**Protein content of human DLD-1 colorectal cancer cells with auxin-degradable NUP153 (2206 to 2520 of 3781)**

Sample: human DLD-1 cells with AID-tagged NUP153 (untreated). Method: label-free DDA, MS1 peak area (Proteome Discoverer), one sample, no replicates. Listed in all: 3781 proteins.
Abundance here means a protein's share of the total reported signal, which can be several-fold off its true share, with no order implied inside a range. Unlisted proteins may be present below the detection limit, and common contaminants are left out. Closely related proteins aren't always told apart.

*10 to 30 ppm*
AARS2 (Alanine--tRNA ligase, mitochondrial)
ABAT (4-aminobutyrate aminotransferase, mitochondrial)
ABCC4 (ATP-binding cassette sub-family C member 4)
ACSL4 (Long-chain-fatty-acid--CoA ligase 4)
ADPRS (ADP-ribosylhydrolase ARH3)
AFDN (Afadin)
AIDA (Axin interactor, dorsalization-associated protein)
AIFM2 (Ferroptosis suppressor protein 1)
AJUBA (LIM domain-containing protein ajuba)
AK4 (Adenylate kinase 4, mitochondrial)
AKR7A2 (Aflatoxin B1 aldehyde reductase member 2)
AP3D1 (AP-3 complex subunit delta-1)
APOO (MICOS complex subunit MIC26)
ARL8B (ADP-ribosylation factor-like protein 8B)
ASF1A (Histone chaperone ASF1A)
ASPSCR1 (Tether containing UBX domain for GLUT4)
ATP6V1C1 (V-type proton ATPase subunit C 1)
BABAM1 (BRISC and BRCA1-A complex member 1)
BAX (Apoptosis regulator BAX)
BCL2L13 (Bcl-2-like protein 13)
BDH2 (Dehydrogenase/reductase SDR family member 6)
BPNT2 (Golgi-resident adenosine 3',5'-bisphosphate 3'-phosphatase)
BRK1 (Protein BRICK1)
C11orf98 (Uncharacterized protein C11orf98)
C12orf57 (Protein C10)
C8orf82 (UPF0598 protein C8orf82)
CA2 (Carbonic anhydrase 2)
CCDC51 (Mitochondrial potassium channel)
CDC42BPA (Serine/threonine-protein kinase MRCK alpha)
CDC42BPB (Serine/threonine-protein kinase MRCK beta)
CDK2 (Cyclin-dependent kinase 2)
CDK9 (Cyclin-dependent kinase 9)
CERS2 (Ceramide synthase 2)
CHAF1B (Chromatin assembly factor 1 subunit B)
CHMP1A (Charged multivesicular body protein 1a)
CHMP2B (Charged multivesicular body protein 2b)
CIZ1 (Cip1-interacting zinc finger protein)
CKS1B (Cyclin-dependent kinases regulatory subunit 1)
CKS2 (Cyclin-dependent kinases regulatory subunit 2)
CLP1 (Polyribonucleotide 5'-hydroxyl-kinase Clp1)
CLPTM1L (Lipid scramblase CLPTM1L)
CNOT9 (CCR4-NOT transcription complex subunit 9)
CNPY3 (Protein canopy homolog 3)
COG1 (Conserved oligomeric Golgi complex subunit 1)
COG5 (Conserved oligomeric Golgi complex subunit 5)
COG7 (Conserved oligomeric Golgi complex subunit 7)
COIL (Coilin)
COMMD9 (COMM domain-containing protein 9)
COQ9 (Ubiquinone biosynthesis protein COQ9, mitochondrial)
COX20 (Cytochrome c oxidase assembly protein COX20, mitochondrial)
CPSF1 (Cleavage and polyadenylation specificity factor subunit 1)
CREG1 (Protein CREG1)
CRKL (Crk-like protein)
CRNKL1 (Crooked neck-like protein 1)
CST3 (Cystatin-C)
CUL5 (Cullin-5)
CWC22 (Pre-mRNA-splicing factor CWC22 homolog)
CWC27 (Spliceosome-associated protein CWC27 homolog)
DCTN3 (Dynactin subunit 3)
DCTN4 (Dynactin subunit 4)
DCUN1D1 (DCN1-like protein 1)
DDX19A (ATP-dependent RNA helicase DDX19A)
DDX20 (Probable ATP-dependent RNA helicase DDX20)
DDX41 (Probable ATP-dependent RNA helicase DDX41)
DENND4C (DENN domain-containing protein 4C)
DENR (Density-regulated protein)
DHX16 (Pre-mRNA-splicing factor ATP-dependent RNA helicase DHX16)
DHX29 (ATP-dependent RNA helicase DHX29)
DNAJC19 (Mitochondrial import inner membrane translocase subunit TIM14)
DUS1L (tRNA-dihydrouridine(16/17) synthase [NAD(P)(+)]-like)
DYNLRB1 (Dynein light chain roadblock-type 1)
DYNLT3 (Dynein light chain Tctex-type 3)
EARS2 (Nondiscriminating glutamyl-tRNA synthetase EARS2, mitochondrial)
EFHD2 (EF-hand domain-containing protein D2)
EFL1 (Elongation factor-like GTPase 1)
EHHADH (Peroxisomal bifunctional enzyme)
EIF2B4 (Translation initiation factor eIF2B subunit delta)
EIF3C (Eukaryotic translation initiation factor 3 subunit C)
ELP2 (Elongator complex protein 2)
EMC4 (ER membrane protein complex subunit 4)
EMC6 (ER membrane protein complex subunit 6)
EMC8 (ER membrane protein complex subunit 8)
EPS15 (Epidermal growth factor receptor substrate 15)
ERI1 (3'-5' exoribonuclease 1)
ESYT2 (Extended synaptotagmin-2)
EXOSC7 (Exosome complex component RRP42)
EXOSC9 (Exosome complex component RRP45)
FAF1 (FAS-associated factor 1)
FAR1 (Fatty acyl-CoA reductase 1)
FKBP11 (Peptidyl-prolyl cis-trans isomerase FKBP11)
GADD45GIP1 (Large ribosomal subunit protein mL64)
GATAD2A (Transcriptional repressor p66-alpha)
GCLM (Glutamate--cysteine ligase regulatory subunit)
GEMIN4 (Gem-associated protein 4)
GID8 (Glucose-induced degradation protein 8 homolog)
GINS3 (DNA replication complex GINS protein PSF3)
GIT1 (ARF GTPase-activating protein GIT1)
GLA (Alpha-galactosidase A)
GLB1 (Beta-galactosidase)
GM2A (Ganglioside GM2 activator)
GMDS (GDP-mannose 4,6 dehydratase)
GNPDA1 (Glucosamine-6-phosphate deaminase 1)
GOLGA3 (Golgin subfamily A member 3)
GPATCH4 (G patch domain-containing protein 4)
GPKOW (G-patch domain and KOW motifs-containing protein)
GTF2B (Transcription initiation factor IIB)
GTF3C1 (General transcription factor 3C polypeptide 1)
H1-10 (Histone H1.10)
HAX1 (HCLS1-associated protein X-1)
HDHD3 (Haloacid dehalogenase-like hydrolase domain-containing protein 3)
HEXA (Beta-hexosaminidase subunit alpha)
HGH1 (Protein HGH1 homolog)
HLA-C (HLA class I histocompatibility antigen, C alpha chain)
HLCS (Biotin--protein ligase)
HOOK1 (Protein Hook homolog 1)
HOOK3 (Protein Hook homolog 3)
HRAS (GTPase HRas)
HTRA2 (Serine protease HTRA2, mitochondrial)
IGBP1 (Immunoglobulin-binding protein 1)
IMPA1 (Inositol monophosphatase 1)
INTS3 (Integrator complex subunit 3)
IRGQ (Immunity-related GTPase family Q protein)
IST1 (IST1 homolog)
IWS1 (Protein IWS1 homolog)
KDM3B (Lysine-specific demethylase 3B)
KLC2 (Kinesin light chain 2)
LAMB1 (Laminin subunit beta-1)
LGMN (Legumain)
LLPH (Protein LLP homolog)
LMCD1 (LIM and cysteine-rich domains protein 1)
LPCAT2 (Lysophosphatidylcholine acyltransferase 2)
LRBA (Lipopolysaccharide-responsive and beige-like anchor protein)
LRPAP1 (Alpha-2-macroglobulin receptor-associated protein)
LRRC1 (Leucine-rich repeat-containing protein 1)
LUZP1 (Leucine zipper protein 1)
LYAR (Cell growth-regulating nucleolar protein)
MACROH2A2 (Core histone macro-H2A.2)
MAGOHB (Protein mago nashi homolog 2)
MAP4 (Microtubule-associated protein 4)
METTL26 (Methyltransferase-like 26)
MFAP1 (Microfibrillar-associated protein 1)
MGMT (Methylated-DNA--protein-cysteine methyltransferase)
MINPP1 (Multiple inositol polyphosphate phosphatase 1)
MPI (Mannose-6-phosphate isomerase)
MRPL15 (Large ribosomal subunit protein uL15m)
MRPL16 (Large ribosomal subunit protein uL16m)
MRPL17 (Large ribosomal subunit protein bL17m)
MRPL24 (Large ribosomal subunit protein uL24m)
MRPL38 (Large ribosomal subunit protein mL38)
MRPL50 (Large ribosomal subunit protein mL50)
MRPS16 (Small ribosomal subunit protein bS16m)
MRPS17 (Small ribosomal subunit protein uS17m)
MRPS18B (Small ribosomal subunit protein mS40)
MRPS30 (Large ribosomal subunit protein mL65)
MRPS31 (Small ribosomal subunit protein mS31)
MT1E (Metallothionein-1E)
MTA2 (Metastasis-associated protein MTA2)
NAA25 (N-alpha-acetyltransferase 25, NatB auxiliary subunit)
NAGA (Alpha-N-acetylgalactosaminidase)
NAPG (Gamma-soluble NSF attachment protein)
NDC1 (Nucleoporin NDC1)
NDUFA12 (NADH dehydrogenase [ubiquinone] 1 alpha subcomplex subunit 12)
NDUFA2 (NADH dehydrogenase [ubiquinone] 1 alpha subcomplex subunit 2)
NDUFB1 (NADH dehydrogenase [ubiquinone] 1 beta subcomplex subunit 1)
NDUFB8 (NADH dehydrogenase [ubiquinone] 1 beta subcomplex subunit 8, mitochondrial)
NDUFS5 (NADH dehydrogenase [ubiquinone] iron-sulfur protein 5)
NELFB (Negative elongation factor B)
NHLRC3 (NHL repeat-containing protein 3)
NKRF (NF-kappa-B-repressing factor)
NOC3L (Nucleolar complex protein 3 homolog)
NOL3 (Nucleolar protein 3)
NOP16 (Nucleolar protein 16)
NT5C2 (Cytosolic purine 5'-nucleotidase)
NT5DC2 (5'-nucleotidase domain-containing protein 2)
NTPCR (Cancer-related nucleoside-triphosphatase)
NUBP1 (Cytosolic Fe-S cluster assembly factor NUBP1)
NUDCD3 (NudC domain-containing protein 3)
NUDT2 (Bis(5'-nucleosyl)-tetraphosphatase [asymmetrical])
NUDT9 (ADP-ribose pyrophosphatase, mitochondrial)
NUP188 (Nucleoporin NUP188)
OTUD6B (Deubiquitinase OTUD6B)
OXR1 (Oxidation resistance protein 1)
OXSR1 (Serine/threonine-protein kinase OSR1)
P4HA2 (Prolyl 4-hydroxylase subunit alpha-2)
PAIP2 (Polyadenylate-binding protein-interacting protein 2)
PALD1 (Paladin)
PAXX (Protein PAXX)
PBDC1 (Protein PBDC1)
PCBP3 (Poly(rC)-binding protein 3)
PCID2 (PCI domain-containing protein 2)
PCM1 (Pericentriolar material 1 protein)
PCYT1A (Choline-phosphate cytidylyltransferase A)
PCYT2 (Ethanolamine-phosphate cytidylyltransferase)
PDHX (Pyruvate dehydrogenase protein X component, mitochondrial)
PDLIM7 (PDZ and LIM domain protein 7)
PDRG1 (p53 and DNA damage-regulated protein 1)
PEF1 (Peflin)
PEX14 (Peroxisomal membrane protein PEX14)
PEX3 (Peroxisomal biogenesis factor 3)
PFDN4 (Prefoldin subunit 4)
PHAX (Phosphorylated adapter RNA export protein)
PHF6 (PHD finger protein 6)
PIK3C2A (Phosphatidylinositol 4-phosphate 3-kinase C2 domain-containing subunit alpha)
PIN4 (Peptidyl-prolyl cis-trans isomerase NIMA-interacting 4)
PLOD2 (Procollagen-lysine,2-oxoglutarate 5-dioxygenase 2)
PLPBP (Pyridoxal phosphate homeostasis protein)
PMM2 (Phosphomannomutase 2)
PNO1 (RNA-binding protein PNO1)
POFUT1 (GDP-fucose protein O-fucosyltransferase 1)
POLA2 (DNA polymerase alpha subunit B)
POLR2G (DNA-directed RNA polymerase II subunit RPB7)
POLR2K (DNA-directed RNA polymerases I, II, and III subunit RPABC4)
PPIC (Peptidyl-prolyl cis-trans isomerase C)
PPIG (Peptidyl-prolyl cis-trans isomerase G)
PPIL3 (Peptidyl-prolyl cis-trans isomerase-like 3)
PPM1A (Protein phosphatase 1A)
PPP1R21 (Protein phosphatase 1 regulatory subunit 21)
PPP1R7 (Protein phosphatase 1 regulatory subunit 7)
PPP3CA (Protein phosphatase 3 catalytic subunit alpha)
PPP4R1 (Serine/threonine-protein phosphatase 4 regulatory subunit 1)
PPP4R2 (Serine/threonine-protein phosphatase 4 regulatory subunit 2)
PPP4R3A (Serine/threonine-protein phosphatase 4 regulatory subunit 3A)
PRAF2 (PRA1 family protein 2)
PRKAA1 (5'-AMP-activated protein kinase catalytic subunit alpha-1)
PRKCI (Protein kinase C iota type)
PRP4K (Serine/threonine-protein kinase PRP4 homolog)
PRRC2C (Protein PRRC2C)
PTGFRN (Prostaglandin F2 receptor negative regulator)
PTRH1 (Peptidyl-tRNA hydrolase)
PVR (Poliovirus receptor)
Q6ZSR9 (Uncharacterized protein FLJ45252)
RAB11A (Ras-related protein Rab-11A)
RAB11FIP1 (Rab11 family-interacting protein 1)
RABGAP1 (Rab GTPase-activating protein 1)
RABGGTB (Geranylgeranyl transferase type-2 subunit beta)
RABL3 (Rab-like protein 3)
RBM27 (RNA-binding protein 27)
RBMS2 (RNA-binding motif, single-stranded-interacting protein 2)
RCOR1 (REST corepressor 1)
RDH11 (Retinol dehydrogenase 11)
RDH13 (Retinol dehydrogenase 13)
RHOF (Rho-related GTP-binding protein RhoF)
RIF1 (Telomere-associated protein RIF1)
RING1 (E3 ubiquitin-protein ligase RING1)
RNASEH2C (Ribonuclease H2 subunit C)
RNF114 (E3 ubiquitin-protein ligase RNF114)
RNF40 (E3 ubiquitin-protein ligase BRE1B)
RP2 (Protein XRP2)
RPRD2 (Regulation of nuclear pre-mRNA domain-containing protein 2)
RPS6KA3 (Ribosomal protein S6 kinase alpha-3)
RRBP1 (Ribosome-binding protein 1)
RRM2 (Ribonucleoside-diphosphate reductase subunit M2)
RSF1 (Remodeling and spacing factor 1)
SCAF4 (SR-related and CTD-associated factor 4)
SCO1 (Protein SCO1 homolog, mitochondrial)
SEC24D (Protein transport protein Sec24D)
SELENOF (Selenoprotein F)
SEPTIN10 (Septin-10)
SFXN3 (Sideroflexin-3)
SH3BP4 (SH3 domain-binding protein 4)
SH3GL1 (Endophilin-A2)
SH3GLB1 (Endophilin-B1)
SH3KBP1 (SH3 domain-containing kinase-binding protein 1)
SHPK (Sedoheptulokinase)
SHROOM3 (Protein Shroom3)
SIN3A (Paired amphipathic helix protein Sin3a)
SLC1A4 (Neutral amino acid transporter A)
SLC27A4 (Long-chain fatty acid transport protein 4)
SLC35A4 (SLC35A4 upstream open reading frame protein)
SLC39A7 (Zinc transporter SLC39A7)
SLC44A1 (Choline transporter-like protein 1)
SLC44A2 (Choline transporter-like protein 2)
SLC7A1 (High affinity cationic amino acid transporter 1)
SLTM (SAFB-like transcription modulator)
SMPDL3B (Acid sphingomyelinase-like phosphodiesterase 3b)
SNAPIN (SNARE-associated protein Snapin)
SOX9 (Transcription factor SOX-9)
SPAG9 (C-Jun-amino-terminal kinase-interacting protein 4)
SPPL2A (Signal peptide peptidase-like 2A)
SPRYD7 (SPRY domain-containing protein 7)
SPTLC2 (Serine palmitoyltransferase 2)
SRPK1 (SRSF protein kinase 1)
STAG2 (Cohesin subunit SA-2)
STAM (Signal transducing adapter molecule 1)
STAMBP (STAM-binding protein)
STIM1 (Stromal interaction molecule 1)
STK26 (Serine/threonine-protein kinase 26)
STX4 (Syntaxin-4)
THOC1 (THO complex subunit 1)
TIMM8B (Mitochondrial import inner membrane translocase subunit Tim8 B)
TMA16 (Translation machinery-associated protein 16)
TMA7 (Translation machinery-associated protein 7)
TMEM165 (Putative divalent cation/proton antiporter TMEM165)
TMEM205 (Transmembrane protein 205)
TOMM7 (Mitochondrial import receptor subunit TOM7 homolog)
TOR1A (Torsin-1A)
TPBG (Trophoblast glycoprotein)
TRIP6 (Thyroid receptor-interacting protein 6)
TRIR (Telomerase RNA component interacting RNase)
TYMS (Thymidylate synthase)
UBE2E1 (Ubiquitin-conjugating enzyme E2 E1)
UBE2V2 (Ubiquitin-conjugating enzyme E2 variant 2)
UBE2Z (Ubiquitin-conjugating enzyme E2 Z)
UBL5 (Ubiquitin-like protein 5)
UBXN7 (UBX domain-containing protein 7)
UHRF1 (E3 ubiquitin-protein ligase UHRF1)
UQCRFS1 (Cytochrome b-c1 complex subunit Rieske, mitochondrial)
UTP20 (Small subunit processome component 20 homolog)
UTP3 (Something about silencing protein 10)
VKORC1L1 (Vitamin K epoxide reductase complex subunit 1-like protein 1)
WASF2 (Actin-binding protein WASF2)
XPO4 (Exportin-4)
YIPF3 (Protein YIPF3)
ZNF185 (Zinc finger protein 185)
ZPR1 (Zinc finger protein ZPR1)